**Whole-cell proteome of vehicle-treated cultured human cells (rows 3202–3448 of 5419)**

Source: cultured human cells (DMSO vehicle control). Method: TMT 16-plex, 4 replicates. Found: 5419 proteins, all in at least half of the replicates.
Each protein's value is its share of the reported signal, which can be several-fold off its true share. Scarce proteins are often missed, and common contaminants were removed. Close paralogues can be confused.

Tubulin-specific chaperone E (TBCE): 18 ppm; Solute carrier family 12 member 9 (SLC12A9): 18 ppm; 2-oxoisovalerate dehydrogenase subunit alpha, mitochondrial (BCKDHA): 18 ppm; FERM domain-containing protein 6 (FRMD6): 18 ppm; Mediator of RNA polymerase II transcription subunit 1 (MED1): 18 ppm; Serine/threonine-protein phosphatase CPPED1 (CPPED1): 18 ppm; BET1 homolog (BET1): 18 ppm; Syntaxin-7 (STX7): 18 ppm; Citron Rho-interacting kinase (CIT): 18 ppm; Carboxypeptidase A4 (CPA4): 18 ppm; Iron-sulfur cluster assembly factor IBA57, mitochondrial (IBA57): 18 ppm; Ubiquitin/ISG15-conjugating enzyme E2 L6 (UBE2L6): 18 ppm.
Solute carrier family 12 member 6 (SLC12A6): 18 ppm; Protein BUD31 homolog (BUD31): 18 ppm; Glutathione hydrolase 5 proenzyme (GGT5): 18 ppm; CD2-associated protein (CD2AP): 18 ppm; Proteinase-activated receptor 2 (F2RL1): 18 ppm; Ganglioside GM2 activator (GM2A): 18 ppm; Collagen alpha-5(IV) chain (COL4A5): 18 ppm; Leucine-rich repeat transmembrane protein FLRT2 (FLRT2): 18 ppm; 1-acyl-sn-glycerol-3-phosphate acyltransferase alpha (AGPAT1): 18 ppm; Programmed cell death protein 5 (PDCD5): 18 ppm; Ras-related protein Rab-24 (RAB24): 18 ppm; (E3-independent) E2 ubiquitin-conjugating enzyme (UBE2O): 18 ppm.
Uveal autoantigen with coiled-coil domains and ankyrin repeats (UACA): 18 ppm; PDZ and LIM domain protein 4 (PDLIM4): 18 ppm; Bromodomain adjacent to zinc finger domain protein 1A (BAZ1A): 18 ppm; NF-kappa-B essential modulator (IKBKG): 18 ppm; GTPase Era, mitochondrial (ERAL1): 18 ppm; PRKC apoptosis WT1 regulator protein (PAWR): 18 ppm; Rho guanine nucleotide exchange factor 12 (ARHGEF12): 18 ppm; Protein ENL (MLLT1): 18 ppm; G-protein coupled receptor-associated protein LMBRD2 (LMBRD2): 18 ppm; Acyl-coenzyme A diphosphatase NUDT19 (NUDT19): 18 ppm; Ribonuclease H2 subunit A (RNASEH2A): 18 ppm; Large ribosomal subunit protein bL27m (MRPL27): 18 ppm.
PHD and RING finger domain-containing protein 1 (PHRF1): 18 ppm; Beta-catenin-like protein 1 (CTNNBL1): 18 ppm; Chordin-like protein 1 (CHRDL1): 18 ppm; Interferon regulatory factor 2-binding protein 1 (IRF2BP1): 18 ppm; Exocyst complex component 4 (EXOC4): 18 ppm; Splicing factor 3B subunit 5 (SF3B5): 18 ppm; Zinc finger MYM-type protein 4 (ZMYM4): 18 ppm; Syntaxin-3 (STX3): 18 ppm; Sortilin (SORT1): 18 ppm; Metastasis-associated protein MTA3 (MTA3): 18 ppm; Diphosphomevalonate decarboxylase (MVD): 18 ppm; Semaphorin-6B (SEMA6B): 18 ppm.
Large ribosomal subunit protein bL17m (MRPL17): 18 ppm; HEAT repeat-containing protein 1 (HEATR1): 18 ppm; Methylthioribulose-1-phosphate dehydratase (APIP): 18 ppm; Tax1-binding protein 3 (TAX1BP3): 18 ppm; Armadillo repeat-containing X-linked protein 3 (ARMCX3): 18 ppm; Surfeit locus protein 6 (SURF6): 18 ppm; Periplakin (PPL): 18 ppm; Tissue factor pathway inhibitor (TFPI): 18 ppm; Mitochondrial amidoxime reducing component 2 (MTARC2): 18 ppm; Amyloid beta A4 precursor protein-binding family B member 1-interacting protein (APBB1IP): 18 ppm; Prolyl endopeptidase-like (PREPL): 18 ppm; Pumilio homolog 3 (PUM3): 18 ppm.
Glypican-1 (GPC1): 18 ppm; Mitochondrial fission process protein 1 (MTFP1): 18 ppm; Phenylalanine--tRNA ligase, mitochondrial (FARS2): 18 ppm; Pre-mRNA-processing factor 17 (CDC40): 18 ppm; ATP synthase F(0) complex subunit j, mitochondrial (ATP5MJ): 18 ppm; Leupaxin (LPXN): 18 ppm; EH domain-binding protein 1 (EHBP1): 18 ppm; Interleukin-18 (IL18): 18 ppm; Arginase-1 (ARG1): 18 ppm; NTF2-related export protein 1 (NXT1): 17 ppm; G-protein coupled receptor 39 (GPR39): 17 ppm; Bifunctional methylenetetrahydrofolate dehydrogenase/cyclohydrolase, mitochondrial (MTHFD2): 17 ppm.
Chondroitin sulfate N-acetylgalactosaminyltransferase 2 (CSGALNACT2): 17 ppm; Acylphosphatase-1 (ACYP1): 17 ppm; Protein CIP2A (CIP2A): 17 ppm; Protein FAM98B (FAM98B): 17 ppm; Serine/threonine-protein kinase MRCK alpha (CDC42BPA): 17 ppm; Ashwin (C2orf49): 17 ppm; RNA-binding protein PNO1 (PNO1): 17 ppm; NADH dehydrogenase [ubiquinone] 1 beta subcomplex subunit 6 (NDUFB6): 17 ppm; Thymosin beta-10 (TMSB10): 17 ppm; Telomerase RNA component interacting RNase (TRIR): 17 ppm; Pumilio homolog 2 (PUM2): 17 ppm; Rho-related GTP-binding protein RhoB (RHOB): 17 ppm.
Glucocorticoid receptor (NR3C1): 17 ppm; Actin-binding LIM protein 1 (ABLIM1): 17 ppm; Semaphorin-4C (SEMA4C): 17 ppm; Recombining binding protein suppressor of hairless (RBPJ): 17 ppm; Programmed cell death protein 4 (PDCD4): 17 ppm; Small ribosomal subunit protein uS19 (RPS15): 17 ppm; Sterol 26-hydroxylase, mitochondrial (CYP27A1): 17 ppm; Volume-regulated anion channel subunit LRRC8E (LRRC8E): 17 ppm; Xylosyltransferase 2 (XYLT2): 17 ppm; Transmembrane protein 237 (TMEM237): 17 ppm; Sepiapterin reductase (SPR): 17 ppm; Complement C1r subcomponent (C1R): 17 ppm.
Tyrosine-protein kinase JAK1 (JAK1): 17 ppm; NADH dehydrogenase [ubiquinone] 1 alpha subcomplex subunit 13 (NDUFA13): 17 ppm; SAP30-binding protein (SAP30BP): 17 ppm; Transcription termination factor 4, mitochondrial (MTERF4): 17 ppm; COP9 signalosome complex subunit 7a (COPS7A): 17 ppm; Telomere-associated protein RIF1 (RIF1): 17 ppm; Chondroitin sulfate synthase 2 (CHPF): 17 ppm; Ribonuclease P protein subunit p30 (RPP30): 17 ppm; AP2-associated protein kinase 1 (AAK1): 17 ppm; Protein SCO2 homolog, mitochondrial (SCO2): 17 ppm; Carbonic anhydrase 13 (CA13): 17 ppm; Guanylate-binding protein 1 (GBP1): 17 ppm.
THO complex subunit 7 (THOC7): 17 ppm; Polyadenylate-binding protein-interacting protein 1 (PAIP1): 17 ppm; Vacuolar ATPase assembly protein VMA12 (VMA12): 17 ppm; NADH dehydrogenase [ubiquinone] 1 beta subcomplex subunit 11, mitochondrial (NDUFB11): 17 ppm; Mannose-1-phosphate guanylyltransferase catalytic subunit beta (GMPPB): 17 ppm; Zinc finger MYM-type protein 3 (ZMYM3): 17 ppm; Ninein (NIN): 17 ppm; Galectin-8 (LGALS8): 17 ppm; Protein transport protein Sec24A (SEC24A): 17 ppm; C2 domain-containing protein 5 (C2CD5): 17 ppm; Platelet-derived growth factor D (PDGFD): 17 ppm; EF-hand calcium-binding domain-containing protein 4B (CRACR2A): 17 ppm.
Pre-mRNA-splicing regulator WTAP (WTAP): 17 ppm; N-terminal kinase-like protein (SCYL1): 17 ppm; Bcl-2 homologous antagonist/killer (BAK1): 17 ppm; Kinesin-like protein KIF1C (KIF1C): 17 ppm; Ribonucleases P/MRP protein subunit POP1 (POP1): 17 ppm; Polyglutamine-binding protein 1 (PQBP1): 17 ppm; Apoptosis regulator BAX (BAX): 17 ppm; Neurabin-2 (PPP1R9B): 17 ppm; Dynein axonemal assembly factor 5 (DNAAF5): 17 ppm; Vesicle transport protein GOT1B (GOLT1B): 17 ppm; Glycosyltransferase 8 domain-containing protein 1 (GLT8D1): 17 ppm; Ubiquitin carboxyl-terminal hydrolase 13 (USP13): 17 ppm.
Heat shock 70 kDa protein 14 (HSPA14): 17 ppm; Sorting nexin-18 (SNX18): 17 ppm; Kinetochore-associated protein 1 (KNTC1): 17 ppm; U1 small nuclear ribonucleoprotein C (SNRPC): 17 ppm; Asparaginyl-tRNA synthetase (NARS2): 17 ppm; Sulfate transporter (SLC26A2): 17 ppm; Ubiquitin-like modifier-activating enzyme ATG7 (ATG7): 17 ppm; Spartin (SPART): 17 ppm; Serine/threonine-protein kinase 24 (STK24): 17 ppm; Polypeptide N-acetylgalactosaminyltransferase 1 (GALNT1): 17 ppm; Matrilin-2 (MATN2): 17 ppm; Large ribosomal subunit protein mL48 (MRPL48): 17 ppm.
Ragulator complex protein LAMTOR2 (LAMTOR2): 17 ppm; Transmembrane protein 106C (TMEM106C): 17 ppm; Signal transducer and activator of transcription 3 (STAT3): 17 ppm; Carnitine O-acetyltransferase (CRAT): 16 ppm; Vacuolar protein sorting-associated protein 41 homolog (VPS41): 16 ppm; Transmembrane protein 94 (TMEM94): 16 ppm; Isoamyl acetate-hydrolyzing esterase 1 homolog (IAH1): 16 ppm; NADH dehydrogenase [ubiquinone] 1 beta subcomplex subunit 3 (NDUFB3): 16 ppm; ELKS/Rab6-interacting/CAST family member 1 (ERC1): 16 ppm; HLA class II histocompatibility antigen, DR alpha chain (HLA-DRA): 16 ppm; RNA-binding protein with serine-rich domain 1 (RNPS1): 16 ppm; Vacuolar protein sorting-associated protein 16 homolog (VPS16): 16 ppm.
AP-1 complex subunit sigma-2 (AP1S2): 16 ppm; MKI67 FHA domain-interacting nucleolar phosphoprotein (NIFK): 16 ppm; Ceramide transfer protein (CERT1): 16 ppm; Nibrin (NBN): 16 ppm; C1GALT1-specific chaperone 1 (C1GALT1C1): 16 ppm; Zinc finger protein 330 (ZNF330): 16 ppm; Man(5)GlcNAc(2)-PP-dolichol translocation protein RFT1 (RFT1): 16 ppm; Heme-binding protein 2 (HEBP2): 16 ppm; Conserved oligomeric Golgi complex subunit 5 (COG5): 16 ppm; Coatomer subunit zeta-1 (COPZ1): 16 ppm; E3 ubiquitin-protein ligase RNF181 (RNF181): 16 ppm; Thymidine kinase, cytosolic (TK1): 16 ppm.
Retinoic acid receptor gamma (RARG): 16 ppm; Sodium-dependent phosphate transporter 1 (SLC20A1): 16 ppm; IgG receptor FcRn large subunit p51 (FCGRT): 16 ppm; Cell cycle progression protein 1 (CCPG1): 16 ppm; High mobility group nucleosome-binding domain-containing protein 3 (HMGN3): 16 ppm; Transcription factor BTF3 homolog 4 (BTF3L4): 16 ppm; Serine/threonine-protein kinase/endoribonuclease IRE1 (ERN1): 16 ppm; Methyl-CpG-binding domain protein 2 (MBD2): 16 ppm; Nuclear pore glycoprotein p62 (NUP62): 16 ppm; Inosine triphosphate pyrophosphatase (ITPA): 16 ppm; Electron transfer flavoprotein-ubiquinone oxidoreductase, mitochondrial (ETFDH): 16 ppm; MOB kinase activator 1B (MOB1B): 16 ppm.
Aflatoxin B1 aldehyde reductase member 2 (AKR7A2): 16 ppm; Protocadherin Fat 4 (FAT4): 16 ppm; Leucine-rich repeat protein SHOC-2 (SHOC2): 16 ppm; Platelet-derived growth factor receptor beta (PDGFRB): 16 ppm; Glucoside xylosyltransferase 1 (GXYLT1): 16 ppm; Cohesin subunit SA-2 (STAG2): 16 ppm; Vacuolar protein sorting-associated protein 53 homolog (VPS53): 16 ppm; Bromodomain-containing protein 3 (BRD3): 16 ppm; Tetratricopeptide repeat protein 27 (TTC27): 16 ppm; Chromodomain-helicase-DNA-binding protein 3 (CHD3): 16 ppm; General transcription and DNA repair factor IIH helicase/translocase subunit XPB (ERCC3): 16 ppm; Membrane-bound glycerophospholipid O-acyltransferase 2 (MBOAT2): 16 ppm.
NADH dehydrogenase [ubiquinone] 1 alpha subcomplex subunit 5 (NDUFA5): 16 ppm; Butyrophilin subfamily 3 member A2 (BTN3A2): 16 ppm; Ankyrin repeat and KH domain-containing protein 1 (ANKHD1): 16 ppm; Reticulon-1 (RTN1): 16 ppm; Negative elongation factor E (NELFE): 16 ppm; DISP complex protein LRCH3 (LRCH3): 16 ppm; SURP and G-patch domain-containing protein 2 (SUGP2): 16 ppm; E3 ubiquitin-protein ligase Hakai (CBLL1): 16 ppm; Phytanoyl-CoA dioxygenase, peroxisomal (PHYH): 16 ppm; Mitogen-activated protein kinase kinase kinase kinase 4 (MAP4K4): 16 ppm; 3'-5' exoribonuclease HELZ2 (HELZ2): 16 ppm; Retinoblastoma-binding protein 5 (RBBP5): 16 ppm.
Zinc transporter ZIP10 (SLC39A10): 16 ppm; WD repeat-containing protein 55 (WDR55): 16 ppm; Nucleolar transcription factor 1 (UBTF): 16 ppm; DNA polymerase subunit gamma-1 (POLG): 16 ppm; ATP synthase peripheral stalk subunit F6, mitochondrial (ATP5PF): 16 ppm; Ubiquitin-conjugating enzyme E2 E1 (UBE2E1): 16 ppm; Leucine-rich repeat-containing protein 40 (LRRC40): 16 ppm; Cdc42 effector protein 1 (CDC42EP1): 15 ppm; Mitochondrial chaperone BCS1 (BCS1L): 15 ppm; Serine/threonine-protein phosphatase 6 regulatory subunit 1 (PPP6R1): 15 ppm; Nucleolar GTP-binding protein 2 (GNL2): 15 ppm; Guanine nucleotide exchange factor MSS4 (RABIF): 15 ppm.
NudC domain-containing protein 3 (NUDCD3): 15 ppm; DNA ligase 1 (LIG1): 15 ppm; Ubiquitin-like modifier-activating enzyme 5 (UBA5): 15 ppm; Mitochondrial mRNA pseudouridine synthase RPUSD3 (RPUSD3): 15 ppm; COP9 signalosome complex subunit 4 (COPS4): 15 ppm; Tetraspanin-4 (TSPAN4): 15 ppm; Deoxyribonuclease-1-like 1 (DNASE1L1): 15 ppm; CTP synthase 2 (CTPS2): 15 ppm; Receptor-type tyrosine-protein phosphatase epsilon (PTPRE): 15 ppm; Signal peptidase complex catalytic subunit SEC11C (SEC11C): 15 ppm; Malonyl-CoA-acyl carrier protein transacylase, mitochondrial (MCAT): 15 ppm; H(+)/Cl(-) exchange transporter 3 (CLCN3): 15 ppm.
Ribosome-recycling factor, mitochondrial (MRRF): 15 ppm; Exocyst complex component 6 (EXOC6): 15 ppm; Transcriptional regulator ATRX (ATRX): 15 ppm; Probable tRNA(His) guanylyltransferase (THG1L): 15 ppm; Nucleolar complex protein 4 homolog (NOC4L): 15 ppm; Vascular endothelial zinc finger 1 (VEZF1): 15 ppm; Leucine-rich repeat flightless-interacting protein 2 (LRRFIP2): 15 ppm; Protein-lysine 6-oxidase (LOX): 15 ppm; Cytospin-B (SPECC1): 15 ppm; Diphosphoinositol polyphosphate phosphohydrolase 1 (NUDT3): 15 ppm; Microfibrillar-associated protein 1 (MFAP1): 15 ppm; Large ribosomal subunit protein bL28m (MRPL28): 15 ppm.
Palladin (PALLD): 15 ppm; Periodic tryptophan protein 2 homolog (PWP2): 15 ppm; Ubiquitin-fold modifier-conjugating enzyme 1 (UFC1): 15 ppm; Ribosome production factor 2 homolog (RPF2): 15 ppm; E3 ubiquitin-protein ligase RNF149 (RNF149): 15 ppm; Chromodomain Y-like protein (CDYL): 15 ppm; Chitobiosyldiphosphodolichol beta-mannosyltransferase (ALG1): 15 ppm.